**Arabidopsis thaliana At5g20160 (H/ACA ribonucleoprotein complex subunit 2)**

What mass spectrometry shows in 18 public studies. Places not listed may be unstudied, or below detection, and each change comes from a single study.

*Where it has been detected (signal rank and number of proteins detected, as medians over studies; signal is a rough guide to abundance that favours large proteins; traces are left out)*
• embryo — no. 560 of 1900 (1 study)
• whole plant — no. 1300 of 4900 (3 studies, 1100 to 3200)
• seedling — no. 1600 of 4800 (4 studies, 1300 to 2200)
• leaf — no. 1300 of 2900 (4 studies, 380 to 2300)
• seed — no. 2300 of 7800 (1 study)
• mature pollen — no. 2000 of 3700 (1 study)

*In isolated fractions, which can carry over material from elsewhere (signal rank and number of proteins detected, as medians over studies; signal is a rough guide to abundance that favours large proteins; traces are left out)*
• cell suspension culture, soluble fraction — no. 330 of 6000 (1 study)
• inflorescence, nuclei-enriched extract — no. 660 of 3200 (1 study)
• seed, monosomes — no. 1700 of 6300 (1 study)

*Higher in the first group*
• simultaneous copper and iron deficiency vs control — rosette leaves of hydroponically grown Arabidopsis thaliana Col-0 plants — 1.7× (n=4)
• rof1 rof2 double mutant vs wild type, both at 22 °C — rof1 rof2 double mutant Arabidopsis thaliana seedlings vs wild-type Arabidopsis thaliana seedlings — 1.8× (n=3)

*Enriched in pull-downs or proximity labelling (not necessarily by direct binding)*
• SPL-GFP anti-GFP pull-down vs input — anti-GFP pull-downs from nuclear extracts of induced inflorescences of Arabidopsis thaliana pSPL:SPL-GFP pAP1:AP1-GR ap1 cal plants at 9 days after induction vs nuclear extracts of induced inflorescences of Arabidopsis thaliana pSPL:SPL-GFP pAP1:AP1-GR ap1 cal plants at 9 days after induction — 58× (n=4)